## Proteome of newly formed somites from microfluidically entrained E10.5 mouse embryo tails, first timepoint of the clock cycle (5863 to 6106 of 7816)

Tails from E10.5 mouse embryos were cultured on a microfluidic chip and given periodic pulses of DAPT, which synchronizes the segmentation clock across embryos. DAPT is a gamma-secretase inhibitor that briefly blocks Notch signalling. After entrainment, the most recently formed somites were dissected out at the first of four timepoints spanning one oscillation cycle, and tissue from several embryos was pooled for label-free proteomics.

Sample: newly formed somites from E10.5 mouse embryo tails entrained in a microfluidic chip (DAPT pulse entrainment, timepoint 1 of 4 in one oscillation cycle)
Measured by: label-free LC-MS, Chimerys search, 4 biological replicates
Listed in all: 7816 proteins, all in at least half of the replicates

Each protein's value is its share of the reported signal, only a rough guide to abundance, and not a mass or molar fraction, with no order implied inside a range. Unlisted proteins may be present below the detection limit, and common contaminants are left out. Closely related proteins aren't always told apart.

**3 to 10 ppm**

| Gene | Accession | Description |
| --- | --- | --- |
| Aagab | Q8R2R3 | Alpha- and gamma-adaptin-binding protein p34 |
| Acss2 | A2AQN4 | Acetyl-coenzyme A synthetase, cytoplasmic |
| Actr6 | A0A0R4J009 | Actin-related protein 6 |
| Adam9 | A0A140LHU0 | Disintegrin and metalloproteinase domain-containing protein 9 |
| Aff4 | Q9ESC8 | AF4/FMR2 family member 4 |
| Ano10 | Q8BH79 | Anoctamin-10 |
| Ap1s2 | Q8BW87 | AP-1 complex subunit sigma-2 |
| Atg101 | Q9D8Z6 | Autophagy-related protein 101 |
| B4galt1 | P15535 | Beta-1,4-galactosyltransferase 1 |
| Banp | Q8VBU8 | Protein BANP |
| Bbx | Q8VBW5 | HMG box transcription factor BBX |
| Bloc1s4 | Q8VED2 | Biogenesis of lysosome-related organelles complex 1 subunit 4 |
| Bltp1 | A2AAE1 | Bridge-like lipid transfer protein family member 1 |
| Blzf1 | Q3TBM0 | Putative uncharacterized protein |
| Brms1 | Q547N0 | BRMS1 |
| Cacfd1 | Q8BG21 | Calcium channel flower homolog |
| Cbr2 | Q542P5 | Carbonyl reductase 2, isoform CRA_b |
| Cbr3 | Q8K354 | Carbonyl reductase [NADPH] 3 |
| Ccdc127 | Q3TC33 | Coiled-coil domain-containing protein 127 |
| Ccnb2 | P30276 | G2/mitotic-specific cyclin-B2 |
| Ccny | Q8BGU5 | Cyclin-Y |
| Cdca3 | Q99M54 | Cell division cycle-associated protein 3 |
| Cenpp | Q9CZ92 | Centromere protein P |
| Cep250 | A3KGJ7 | Centrosome-associated protein CEP250 |
| Cep63 | U5KVR9 | Centrosomal protein 63 |
| Cers5 | Q9D6K9 | Ceramide synthase 5 |
| Chtf8 | P0CG15 | Chromosome transmission fidelity protein 8 homolog |
| Churc1 | Q6DG52 | Protein Churchill |
| Cir1 | Q9DA19 | Corepressor interacting with RBPJ 1 |
| Coa6 | Q8BGD8 | Cytochrome c oxidase assembly factor 6 homolog |
| Col12a1 | Q60847 | Collagen alpha-1(XII) chain |
| Coprs | Q9CQ13 | Coordinator of PRMT5 and differentiation stimulator |
| Coq4 | Q8BGB8 | Ubiquinone biosynthesis protein COQ4 homolog, mitochondrial |
| Cox20 | Q9D7J4 | Cytochrome c oxidase assembly protein COX20, mitochondrial |
| Csnk1g1 | A0A0U1RP94 | Casein kinase I isoform gamma-1 |
| Ctbs | Q8R242 | Di-N-acetylchitobiase |
| Cuedc1 | A2RS63 | CUE domain containing 1 |
| Dcbld2 | Q91ZV3 | Discoidin, CUB and LCCL domain-containing protein 2 |
| Dennd2b | Q924W7 | DENN domain-containing protein 2B |
| Des | P31001 | Desmin |
| Diaph3 | Q5DTM7 | MKIAA4117 protein |
| Dmtn | Q9WV69 | Dematin |
| Dnmbp | A0A0R4J055 | Dynamin-binding protein |
| Dpagt1 | P42867 | UDP-N-acetylglucosamine--dolichyl-phosphate N-acetylglucosaminephosphotransferase |
| Dpf3 | P58269 | Zinc finger protein DPF3 |
| Dusp28 | Q8BTR5 | Dual specificity phosphatase 28 |
| Ehhadh | Q9DBM2 | Peroxisomal bifunctional enzyme |
| Eif4ebp2 | P70445 | Eukaryotic translation initiation factor 4E-binding protein 2 |
| Emc10 | A0A0X1KG67 | ER membrane protein complex subunit 10 |
| Extl3 | Q6P1H4 | Exostoses (Multiple)-like 3 |
| Faap100 | A2ACJ2 | Fanconi anemia core complex-associated protein 100 |
| Fbxo45 | Q8K3B1 | F-box/SPRY domain-containing protein 1 |
| Fhdc1 | Q3ULZ2 | FH2 domain-containing protein 1 |
| Flywch2 | D6RJ61 | FLYWCH family member 2 |
| Fst | P47931 | Follistatin |
| Galc | P54818 | Galactocerebrosidase |
| Galm | Q3TSZ4 | Aldose 1-epimerase |
| Gfpt2 | Q9Z2Z9 | Glutamine--fructose-6-phosphate aminotransferase [isomerizing] 2 |
| Glce | Q9EPS3 | D-glucuronyl C5-epimerase |
| Golm2 | Q6P2L7 | Protein GOLM2 |
| Gtf2h3 | Q3UZB8 | General transcription factor IIH, polypeptide 3 |
| Hapln3 | Q80WM5 | Hyaluronan and proteoglycan link protein 3 |
| Hip1r | Q6ZQ77 | MKIAA0655 protein |
| Hmces | Q8R1M0 | Abasic site processing protein HMCES |
| Hoxd12 | P23812 | Homeobox protein Hox-D12 |
| Icam1 | P13597 | Intercellular adhesion molecule 1 |
| Insrr | Q9WTL4 | Insulin receptor-related protein |
| Ints6l | Q8BND4 | Integrator complex subunit 6-like |
| Itga2b | B2RPR7 | Integrin alpha 2b |
| Jade1 | Q6ZPI0 | Protein Jade-1 |
| Jmjd1c | G3UZM1 | Probable JmjC domain-containing histone demethylation protein 2C |
| Kdelr1 | Q99JH8 | ER lumen protein-retaining receptor 1 |
| Lcp2 | Q3U5Y3 | Putative uncharacterized protein |
| Ldah | Q8BVA5 | Lipid droplet-associated hydrolase |
| Leng1 | Q9DB98 | Leukocyte receptor cluster member 1 homolog |
| Lipt2 | Q9D009 | Octanoyl-[acyl-carrier-protein]:protein N-octanoyltransferase LIPT2, mitochondrial |
| Lpar6 | Q8BMC0 | Lysophosphatidic acid receptor 6 |
| Lpgat1 | Q3UZK0 | Putative uncharacterized protein |
| Lyrm4 | Q8K215 | LYR motif-containing protein 4 |
| Lztr1 | E9PUQ1 | Leucine-zipper-like transcriptional regulator 1 |
| Manbal | A2BGN7 | Protein MANBAL |
| Map1lc3a | Q91VR7 | Microtubule-associated protein 1 light chain 3 alpha |
| Mapkap1 | Q8BKH7 | Target of rapamycin complex 2 subunit MAPKAP1 |
| Mbp | P04370 | Myelin basic protein |
| Mcm8 | Q9CWV1 | DNA helicase MCM8 |
| Mettl17 | E9Q7K9 | Methyltransferase-like protein 17, mitochondrial |
| Mitd1 | Q8VDV8 | MIT domain-containing protein 1 |
| mKIAA1402 | Q80TE1 | Hexosyltransferase |
| Mospd1 | Q3UT40 | Putative uncharacterized protein |
| Mospd2 | B1AU74 | Motile sperm domain-containing protein 2 |
| Msantd4 | Q91YU3 | Myb/SANT-like DNA-binding domain-containing protein 4 |
| Mterf4 | Q8BVN4 | Transcription termination factor 4, mitochondrial |
| Mtrf1l | Q8BJU9 | Peptide chain release factor 1-like, mitochondrial |
| Mttp | O08601 | Microsomal triglyceride transfer protein large subunit |
| ND5 | A0A141CM51 | NADH-ubiquinone oxidoreductase chain 5 |
| Ndrg1 | B7ZWC0 | N-myc downstream regulated gene 1 |
| Nek4 | Q6GTE9 | NIMA (Never in mitosis gene a)-related expressed kinase 4 |
| Nfkb2 | Q4U105 | NF-kB2 splice variant 4 |
| Ngrn | Q99KS2 | Neugrin |
| Ninl | Q6ZQ12 | Ninein-like protein |
| Nmnat1 | Q3V449 | Nicotinamide-nucleotide adenylyltransferase |
| Nsun6 | Q7TS68 | tRNA (cytosine(72)-C(5))-methyltransferase NSUN6 |
| Opa3 | Q505D7 | Optic atrophy 3 protein homolog |
| Parvb | Q3UGT9 | Parvin, beta |
| Pctp | Q5SV41 | Phosphatidylcholine transfer protein |
| Pdcd2l | Q8C5N5 | Programmed cell death protein 2-like |
| Pdf | S4R2K0 | Peptide deformylase, mitochondrial |
| Phactr2 | Q91VK6 | Phosphatase and actin regulator |
| Phaf1 | Q922R1 | Phagosome assembly factor 1 |
| Phf21a | Q6ZPK0 | PHD finger protein 21A |
| Pibf1 | E9Q6K3 | Progesterone immunomodulatory-binding factor 1 |
| Plxna3 | P70208 | Plexin-A3 |
| Pnpla8 | Q8K1N1 | Calcium-independent phospholipase A2-gamma |
| Pole4 | E0CYA9 | DNA polymerase epsilon subunit 4 |
| Polr1h | Q791N7 | DNA-directed RNA polymerase I subunit RPA12 |
| Pomt2 | Q8BGQ4 | Protein O-mannosyl-transferase 2 |
| Pop5 | Q9DB28 | Ribonuclease P/MRP protein subunit POP5 |
| Ppl | G5E898 | Periplakin |
| Ppp1r35 | Q9D8C8 | Protein phosphatase 1 regulatory subunit 35 |
| Prodh | Q9WU79 | Proline dehydrogenase 1, mitochondrial |
| Ptprj | E9Q4S7 | Receptor-type tyrosine-protein phosphatase eta |
| Pwwp2a | Q69Z61 | PWWP domain-containing protein 2A |
| Q8WUR0 | Q8WUR0 | Protein C19orf12 homolog |
| Qsox1 | Q8BND5 | Sulfhydryl oxidase 1 |
| R3hcc1l | Q8BJM3 | Coiled-coil domain-containing protein R3HCC1L |
| R3hdm1 | E9Q9Q2 | R3H domain-containing 1 |
| Rab12 | A2CG35 | Ras-related protein Rab-12 |
| Rab33b | Q3TQ93 | Putative uncharacterized protein |
| Rab3il1 | Q8VDV3 | Guanine nucleotide exchange factor for Rab-3A |
| Rabepk | Q8VCH5 | Rab9 effector protein with kelch motifs |
| Rad17 | Q3UYY2 | Putative uncharacterized protein |
| Rad9a | Q9Z0F6 | Cell cycle checkpoint control protein RAD9A |
| Rbis | Q0VG62 | Ribosomal biogenesis factor |
| Rbm4b | Q8VE92 | RNA-binding protein 4B |
| Rftn2 | Q8CHX7 | Raftlin-2 |
| Rgs12 | E9Q652 | Regulator of G-protein-signaling 12 |
| Ripor1 | Q68FE6 | Rho family-interacting cell polarization regulator 1 |
| Rsrc1 | Q80XR9 | Rsrc1 protein |
| Rtn4ip1 | A0A0R4J0S3 | Reticulon 4 interacting protein 1 |
| Rxra | P28700 | Retinoic acid receptor RXR-alpha |
| Sacs | E9QNY8 | Sacsin |
| Scara3 | Q8C850 | Scavenger receptor class A member 3 |
| Selenoo | B9EJ24 | Uncharacterized protein |
| Serpinb1a | Q9D154 | Leukocyte elastase inhibitor A |
| Serpinf1 | P97298 | Pigment epithelium-derived factor |
| Shprh | Q7TPQ3 | E3 ubiquitin-protein ligase SHPRH |
| Sike1 | Q9CPR7 | Suppressor of IKBKE 1 |
| Six4 | Q61321 | Homeobox protein SIX4 |
| Slc38a10 | J3QNE8 | Putative sodium-coupled neutral amino acid transporter 10 |
| Slc5a3 | Q9JKZ2 | Sodium/myo-inositol cotransporter |
| Smg9 | Q9DB90 | Nonsense-mediated mRNA decay factor SMG9 |
| Smim20 | D3Z7Q2 | Small integral membrane protein 20 |
| Snai1 | Q4FK48 | Snai1 protein |
| Spindoc | Q05AH6 | Spindlin interactor and repressor of chromatin-binding protein |
| Ssc5d | Q8BV57 | Soluble scavenger receptor cysteine-rich domain-containing protein SSC5D |
| Stk11 | Q9WTK7 | Serine/threonine-protein kinase STK11 |
| Supt3 | Q8BVY4 | SPT3, SAGA and STAGA complex component |
| Svep1 | A2AVA0 | Sushi, von Willebrand factor type A, EGF and pentraxin domain-containing protein 1 |
| Synj2bp | Q9D6K5 | Synaptojanin-2-binding protein |
| Tacstd2 | Q8BGV3 | Tumor-associated calcium signal transducer 2 |
| Tada1 | Q99LM9 | Transcriptional adapter 1 |
| Tada2b | D3Z4Z0 | Transcriptional adapter |
| Tada3 | Q8R0L9 | Transcriptional adapter 3 |
| Tefm | Q5SSK3 | Transcription elongation factor, mitochondrial |
| Tent4b | E9QJT6 | Non-canonical poly(A) RNA polymerase PAPD5 |
| Thap12 | Q9CUX1 | 52 kDa repressor of the inhibitor of the protein kinase |
| Timmdc1 | Q8BUY5 | Complex I assembly factor TIMMDC1, mitochondrial |
| Tm9sf1 | Q9DBU0 | Transmembrane 9 superfamily member 1 |
| Tmem186 | Q9CR76 | Transmembrane protein 186 |
| Tmsb15l | Q8C0W0 | Thymosin beta 15b like |
| Tnfaip8 | D3Z325 | Tumor necrosis factor alpha-induced protein 8 |
| Tnip1 | D3Z2W0 | TNFAIP3-interacting protein 1 |
| Tom1l2 | Q5SRX1 | TOM1-like protein 2 |
| Tomm20 | Q4KL41 | Mitochondrial import receptor subunit TOM20 homolog |
| Tpd52l1 | B2RUC1 | Tpd52l1 protein |
| Traf2 | Q3U8L1 | Putative uncharacterized protein |
| Tspan3 | Q3U364 | Tetraspanin |
| Txndc15 | Q6P6J9 | Thioredoxin domain-containing protein 15 |
| Uimc1 | A0A0R4J073 | BRCA1-A complex subunit RAP80 |
| Uqcc3 | Q3V2E3 | MCG17864, isoform CRA_b |
| Uqcc4 | Q6RUT7 | Ubiquinol-cytochrome c reductase complex assembly factor 4 |
| Usp22 | Q5DU02 | Ubiquitin carboxyl-terminal hydrolase 22 |
| Uvrag | Q8BXW8 | Putative uncharacterized protein |
| Vamp8 | A0A0R4J0R1 | Vesicle-associated membrane protein 8 |
| Wasf3 | Q3V386 | Putative uncharacterized protein |
| Wdr81 | K4DI77 | WD repeat-containing protein 81 |
| Wdr91 | Q7TMQ7 | WD repeat-containing protein 91 |
| Yif1b | A0A140LHN0 | Protein YIF1B |
| Zbtb12 | Q9Z150 | Zinc finger and BTB domain containing 12 |
| Zc3h3 | Q3UUL4 | Putative uncharacterized protein |
| Zdhhc5 | Q8VDZ4 | Palmitoyltransferase ZDHHC5 |
| Zfp280b | Q3TZW5 | C2H2-type domain-containing protein |
| Zfyve16 | Q80U44 | Zinc finger FYVE domain-containing protein 16 |
| Zfyve21 | Q8VCM3 | Zinc finger FYVE domain-containing protein 21 |
| Znf652 | Q5DU09 | Zinc finger protein 652 |
| Znf655 | Q9CZP3 | Zinc finger protein 655 |
| Zzz3 | Q6KAQ7 | ZZ-type zinc finger-containing protein 3 |

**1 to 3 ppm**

| Gene | Protein id | Protein |
| --- | --- | --- |
| Amfr | Q3U007 | Putative uncharacterized protein |
| Anapc16 | S4R2B6 | Anaphase-promoting complex subunit 16 |
| Arhgdib | Q61599 | Rho GDP-dissociation inhibitor 2 |
| Bmpr2 | O35607 | Bone morphogenetic protein receptor type-2 |
| Ccdc174 | A0A0R4J0L8 | Coiled-coil domain-containing protein 174 |
| Cept1 | Q8BGS7 | Choline/ethanolaminephosphotransferase 1 |
| Cldn3 | Q545A5 | Claudin |
| Coq8b | E9QLB8 | Atypical kinase COQ8B, mitochondrial |
| Dcp1b | B9EIX0 | DCP1 decapping enzyme homolog b (S. cerevisiae) |
| Dvl3 | E9Q967 | Segment polarity protein dishevelled homolog DVL-3 |
| Eme1 | Q8BJW7 | Structure-specific endonuclease subunit EME1 |
| Fam118a | Q91YN1 | Protein FAM118A |
| Firrm | Q3TQQ9 | FIGNL1-interacting regulator of recombination and mitosis |
| Fundc2 | Q9D6K8 | FUN14 domain-containing protein 2 |
| Fzd3 | Q61086 | Frizzled-3 |
| Ghitm | Q91VC9 | Growth hormone-inducible transmembrane protein |
| Gprc5c | I7HPW4 | G protein-coupled receptor, family C, group 5, member C |
| Hdac4 | Q6NZM9 | Histone deacetylase 4 |
| Hoxb1 | P17919 | Homeobox protein Hox-B1 |
| Hsd17b7 | Q8C5N9 | 3-keto-steroid reductase |
| Ift56 | Q8BS45 | Intraflagellar transport protein 56 |
| il6st | H6WCS3 | Interleukin-6 signal transductor |
| Itga8 | A2ARA8 | Integrin alpha-8 |
| Maml2 | F6U238 | Mastermind-like 2 (Drosophila) |
| Man2b2 | O54782 | Epididymis-specific alpha-mannosidase |
| Micall2 | Q3TN34 | MICAL-like protein 2 |
| mKIAA0038 | Q80U88 | MKIAA0038 protein |
| Mtfr1 | Q3TTQ5 | MCG19781, isoform CRA_a |
| Mtmr6 | Q8VE11 | Phosphatidylinositol-3,5-bisphosphate 3-phosphatase MTMR6 |
| Naglu | O54752 | Naglu |
| Nt5dc1 | Q8C5P5 | 5'-nucleotidase domain-containing protein 1 |
| Ociad2 | Q9D8W7 | OCIA domain-containing protein 2 |
| Pcdh1 | Q8CFX3 | Protocadherin 1 |
| Pip4k2a | Q544E3 | Phosphatidylinositol-4-phosphate 5-kinase, type II, alpha |
| Rras | P10833 | Ras-related protein R-Ras |
| Scamp2 | Q9ERN0 | Secretory carrier-associated membrane protein 2 |
| Sft2d3 | Q9CSV6 | Vesicle transport protein SFT2C |
| Spryd7 | Q3TFQ1 | SPRY domain-containing protein 7 |
| Ssbp2 | Q9CYZ8 | Single-stranded DNA-binding protein 2 |
| Suco | B2RRF3 | AI848100 protein |
| Tbc1d24 | Q3UUG6 | TBC1 domain family member 24 |
| Tinf2 | Q3UMZ4 | Putative uncharacterized protein |
| Tor2a | Q8R1J9 | Torsin-2A |
| Tsc22d3 | Q9Z2S7 | TSC22 domain family protein 3 |
| Vps13a | Q5H8C4 | Intermembrane lipid transfer protein VPS13A |
| Wdr90 | Q6ZPG2 | WD repeat-containing protein 90 |
| Zfp623 | Q6A033 | MKIAA0628 protein |